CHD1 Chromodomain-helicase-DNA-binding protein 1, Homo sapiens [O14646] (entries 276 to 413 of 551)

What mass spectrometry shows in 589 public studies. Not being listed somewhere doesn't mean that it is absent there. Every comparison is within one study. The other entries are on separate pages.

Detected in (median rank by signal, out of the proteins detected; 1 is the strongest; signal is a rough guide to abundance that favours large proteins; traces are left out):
NCI-H1975 cells — rank 3600 of 7900 (1 study)
cancer-associated fibroblasts — rank 3200 of 6400 (1 study)
SaOS-2 cells — rank 3000 of 5400 (2 studies, 2200 to 3800)
QBI-293 cells — rank 3400 of 7000 (1 study)
THP-1 cells — rank 3200 of 6100 (8 studies, middle half 2700 to 3400)
colon cancer cells — rank 3200 of 6100 (1 study)
T2 cells — rank 2800 of 4700 (1 study)
DKFZ-BT40 cells — rank 3100 of 5600 (1 study)
DLD-1 cells — rank 3400 of 6600 (5 studies, 1500 to 4500)
NCI-H2030 cells — rank 3700 of 7900 (1 study)
SK-N-SH cells (Homo sapiens with Severe acute respiratory syndrome coronavirus 2) — rank 2800 of 4600 (1 study)
Ewing sarcoma xenograft tumors (Homo sapiens with Mus musculus) — rank 3100 of 5600 (1 study)
AC16 cells — rank 3300 of 6500 (2 studies, 2600 to 4100)
Merkel cell carcinoma xenograft tumor (Homo sapiens with Mus musculus) — rank 4300 of 11000 (1 study)
VL-17A cells — rank 3300 of 6100 (1 study)
trophoblast stem cells — rank 2800 of 4400 (1 study)
ARPE-19 cells — rank 3800 of 8300 (1 study)
germinal vesicle oocytes — rank 3200 of 6000 (1 study)
SK-N-BE(2) cells — rank 3400 of 6600 (2 studies, 1900 to 4900)
HMy2.C1R cells — rank 3700 of 7700 (1 study)
valve interstitial cells — rank 3700 of 7600 (1 study)
2-cell embryo — rank 3300 of 6100 (1 study)
Hs 578T cells — rank 3200 of 5600 (2 studies, 3000 to 3400)
peripheral blood mononuclear cells — rank 3300 of 5900 (1 study)
liver sinusoidal endothelial cells — rank 3600 of 6800 (1 study)
AML cells — rank 3300 of 5700 (3 studies, 840 to 4600)
cultured adipocytes — rank 3400 of 6000 (1 study)
dermal microvascular endothelial cells — rank 3600 of 6700 (2 studies, 3000 to 4300)
OPM-2 cells — rank 4000 of 8100 (1 study)
EGI-1 cells — rank 3400 of 5800 (1 study)
KMS-34 cells — rank 3000 of 4700 (1 study)
A549 cells (Homo sapiens with Severe acute respiratory syndrome coronavirus 2) — rank 3500 of 6000 (2 studies, 3000 to 3900)
cerebral organoids — rank 3500 of 6100 (3 studies, 1900 to 4400)
HUVEC — rank 4200 of 8900 (2 studies, 3900 to 4500)
HCT-15 cells — rank 3500 of 5900 (2 studies, 2900 to 4000)
BT-474 cells — rank 4000 of 7700 (2 studies, 3300 to 4800)
SK-N-BE(2)-C cells — rank 3200 of 4700 (1 study)
induced neurons — rank 4000 of 7600 (3 studies, 1500 to 4200)
DU145 cells — rank 3700 of 6200 (2 studies, 3200 to 4200)
brain organoids (Homo sapiens with Oropouche virus) — rank 3400 of 5200 (1 study)
glioblastoma cells — rank 4400 of 8700 (2 studies, 2000 to 6800)
LPS141 cells — rank 3900 of 6600 (1 study)
MRC-5 cells — rank 3700 of 5900 (1 study)
hTERT RPE-1 cells — rank 4300 of 7800 (2 studies, 3000 to 5600)
pericytes — rank 3900 of 6500 (1 study)
brain endothelial cells — rank 4500 of 8500 (1 study)
CD8+ CAR-T cells — rank 3900 of 6400 (1 study)
pericytes (Homo sapiens with Severe acute respiratory syndrome coronavirus 2) — rank 4000 of 6500 (1 study)
astrocytes (Homo sapiens with Human immunodeficiency virus 1 with Severe acute respiratory syndrome coronavirus 2) — rank 3700 of 5600 (1 study)
pericytes (Homo sapiens with Human immunodeficiency virus 1 with Severe acute respiratory syndrome coronavirus 2) — rank 4100 of 6500 (1 study)
aortic endothelial cells — rank 4700 of 8600 (1 study)
MRC-5 cells (Homo sapiens with Simian adenovirus Y25 with Severe acute respiratory syndrome coronavirus 2) — rank 3900 of 5900 (1 study)
iPSC-derived endothelial cells — rank 4100 of 6700 (1 study)
A549-ACE2 cells (Homo sapiens with Severe acute respiratory syndrome-related coronavirus) — rank 3800 of 5700 (1 study)
LNCaP cells — rank 4500 of 7600 (2 studies, 3400 to 5600)
kidney endothelial cells — rank 4800 of 8500 (1 study)
colon organoids — rank 4500 of 7500 (1 study)
iPSC-derived retinal pigment epithelium — rank 4600 of 7600 (1 study)
NCI-H292 cells — rank 4100 of 6000 (1 study)
lung endothelial cells — rank 4900 of 8500 (1 study)
mobilized peripheral blood CD34+ cells — rank 5000 of 8300 (1 study)
EBC-1 cells — rank 4700 of 7100 (1 study)
umbilical vein endothelial cells — rank 4600 of 6700 (1 study)
LNCaP AI cells — rank 4700 of 6700 (1 study)
leukemic stem/progenitor cells — rank 5100 of 7800 (1 study)
liver endothelial cells — rank 5300 of 8400 (1 study)
pancreatic neuroendocrine neoplasm — rank 4900 of 7000 (1 study)
cardiac endothelial cells — rank 5400 of 8400 (1 study)
blood outgrowth endothelial cells — rank 5400 of 8300 (1 study)
melanoma — rank 5100 of 7300 (1 study)
lung — rank 6000 of 9800 (2 studies, 5700 to 6300)
NCI-H660 cells — rank 6100 of 9500 (1 study)
head and neck squamous cell carcinoma tumor — rank 6100 of 9200 (1 study)
colorectal tumor — rank 6600 of 10000 (1 study)

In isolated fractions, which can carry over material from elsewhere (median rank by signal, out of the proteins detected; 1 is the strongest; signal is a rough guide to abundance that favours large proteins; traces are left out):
H1299 cells, nuclear inclusions — rank 310 of 3300 (1 study)
HEK293 cells, polysome fractions 11-20 — rank 270 of 2300 (1 study)
fibroblasts, nucleus (Homo sapiens with Murine respirovirus) — rank 560 of 6600 (1 study)
fibroblasts, nucleus — rank 580 of 6600 (1 study)
KU812 cells, RNA-binding proteome — rank 310 of 1400 (1 study)
RPE1 cells, chromatin — rank 580 of 4600 (1 study)
HCT116 cells, nucleus — rank 440 of 2500 (2 studies, 300 to 580)
Huh7 cells, nucleus — rank 620 of 4200 (1 study)
REH cells, nucleus — rank 360 of 1400 (1 study)
HEK293 cells, chromatin — rank 770 of 4500 (1 study)
U2OS cells, chromatin — rank 650 of 3100 (1 study)
kidney organoids, extracellular matrix — rank 720 of 3500 (1 study)
HEK293F cells, nucleus — rank 880 of 5100 (1 study)
Huh7 cells, cytoplasm — rank 1100 of 5700 (1 study)
KBM-7 cells, chromatin — rank 840 of 3200 (1 study)
HEK293 cells, Sarkosyl-soluble fraction — rank 940 of 3300 (1 study)
HEK293T cells, microsomes — rank 1800 of 6400 (1 study)
fibroblasts, cytosol — rank 1800 of 6100 (1 study)

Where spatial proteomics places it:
nucleus — NCI-H2009 cells, NCI-H727 cells, U2OS cells, HEK293 cells, iNeurons

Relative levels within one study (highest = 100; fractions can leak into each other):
SUM149PT cells 100, CAL-51 cells 93, BT-20 cells 70, MCF7 cells 69, down to HCC1419 cells 51
HCC2157 cells 100, BT-549 cells 47, HCC1599 cells 45, SUM185PE cells 44, down to MDA-MB-468 cells 35
embryoid bodies 100, induced pluripotent stem cells 82, foreskin fibroblasts 39
RKO cells 100, induced pluripotent stem cells 69, HT-29 cells 56
embryonic stem cells 100, embryoid bodies 75, foreskin fibroblasts 54
PLB-985 cells 100, Kasumi-1 cells 96, SIG-M5 cells 95, UT-7 cells 93, down to KG-1a cells 43
G-361 cells 100, SH-4 cells 86, A375 cells 67, SK-MEL-1 cells 67, down to RPMI-7951 cells 42
KYSE-270 cells 100, SU.86.86 cells 96, TT cells 27, COR-L24 cells 27
induced pluripotent stem cells 100, iPSC-derived endothelial cells 26, HUVEC 18
Jurkat cells 100, HEK293T cells 57, CAL-33 cells 37, SK-N-AS cells 23
HEK293T cells 100, HCT116 cells 96, U2OS cells 64, RPE1 cells 46
Jurkat cells 100, SK-MEL-2 cells 80, SK-MEL-147 cells 74, BLM cells 68, down to MCF7 cells 32
MIA PaCa-2 cells 100, Panc 10.05 cells 94, PANC-1 cells 79, AsPC-1 cells 72, down to SW1990 cells 43
K562 cells 100, Jurkat cells 82, HEK293 cells 66, A549 cells 45, down to LNCaP cells 13
K562 cells 100, NOMO-1 cells 47, MOLM-16 cells 32

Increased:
3D culture vs 2D adherent culture, control shGFP cells [human A673 Ewing sarcoma cells]: 1.5x (n=3)
HIV-1 and SARS-CoV-2 co-infection vs mock [primary human brain astrocytes cultured from healthy cortical tissue]: 1.4x (n=3)
EBV infection (2 days) vs uninfected [primary B cells isolated from human peripheral blood and cultured]: 1.9x (n=3)
EBV infection (4 days) vs uninfected [primary B cells isolated from human peripheral blood and cultured]: 1.8x (n=3)
EBV infection (7 days) vs uninfected [primary B cells isolated from human peripheral blood and cultured]: 1.5x (n=3)
heat shock vs control [crude chromatin fraction of human HEK293 cells]: 2.3x (n=3)
heat shock followed by recovery vs control [crude chromatin fraction of human HEK293 cells]: 2x (n=3)
HCMV infection (48 h) vs mock, in wild-type cells [human HFF-1 foreskin fibroblasts]: 1.7x (n=4)
HCMV infection (72 h) vs mock, in wild-type cells [human HFF-1 foreskin fibroblasts]: 2.8x (n=4)
HCMV infection (48 h) vs mock, in ZAP knockout cells [human HFF-1 foreskin fibroblasts]: 1.6x (n=4)
HCMV infection (72 h) vs mock, in ZAP knockout cells [human HFF-1 foreskin fibroblasts]: 2.2x (n=4)
narciclasine (24 h) vs DMSO [human HMC3 microglial cells]: 1.6x (n=3)
50 µM mitragynine (24 h) vs DMSO vehicle [human HT-29 colorectal adenocarcinoma cells]: 1.6x (n=5)
iPSC 201B7 vs parental dermal fibroblasts [human induced pluripotent stem cells 201B7 vs human dermal fibroblasts HDF1388 in culture]: 5x (n=3)
JC polyomavirus infection (day 21) vs mock infection [small extracellular vesicles from the supernatant of human iPSC-derived astrocytes]: quantified only in JCPyV D21 (n=4)
HSV-1 (MOI 1, 5 days) vs mock infection [human iPSC-derived (KOLF2.1J) neurons differentiated for 21 days]: 1.6x (n=3)
large cell neuroendocrine carcinoma vs adenocarcinoma [early-stage non-small cell lung cancer tumours]: 1.3x (n=10)
neural progenitor cells vs pluripotent stem cells [neural progenitor cells differentiated from human induced pluripotent stem cells vs human induced pluripotent stem cells]: 1.9x (n=6)
signet ring carcinoma cells vs non-cancerous epithelial cells [laser-microdissected cells from formalin-fixed prostate tissue of a patient with signet ring cell carcinoma]: 2.2x (n=3)
12 h after enzymatic dissociation vs undissociated monolayer [human induced pluripotent stem cell-derived retinal pigment epithelium monolayers]: 1.5x (n=3)
48 h after enzymatic dissociation vs undissociated monolayer [human induced pluripotent stem cell-derived retinal pigment epithelium monolayers]: 1.3x (n=3)

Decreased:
6 Gy irradiation (48 h) vs untreated, in PBRM1 knockout cells [human 1BR3-hTERT immortalized fibroblasts]: 1.5x (n=2)
bleomycin (60 ug/mL, 72 h) vs DMSO control [human A549 lung adenocarcinoma cells]: 1.7x (n=5)
doxycycline-induced EWSR1-FLI1 knockdown vs untreated [human A673 Ewing sarcoma cells with doxycycline-inducible EWSR1-FLI1 shRNA]: 1.6x (n=3)
cortical organoids (IDMA medium) vs undifferentiated iPSCs [10-week cortical organoids differentiated from human induced pluripotent stem cells vs human induced pluripotent stem cells (UCLiOO017-A-1 line)]: 16x (n=3)
cortical organoids (BrainPhys medium) vs undifferentiated iPSCs [10-week cortical organoids differentiated from human induced pluripotent stem cells vs human induced pluripotent stem cells (UCLiOO017-A-1 line)]: 28x (n=3)
STM METTL3 inhibitor vs DMSO [cultured human cells]: 1.4x (n=4)
14 days of differentiation (PBS) vs undifferentiated [human neural stem cells differentiated in culture for 14 days vs human neural stem cells in culture]: 1.5x (n=3)
embryoid body differentiation vs undifferentiated stem cells [embryoid bodies differentiated from human HS980 embryonic stem cells vs human HS980 embryonic stem cells]: 1.3x (n=3)
orthochromatic stage vs polychromatophilic stage [FACS-sorted erythroid cells from in vitro differentiation of human CD34+ hematopoietic stem and progenitor cells]: 1.6x (n=4)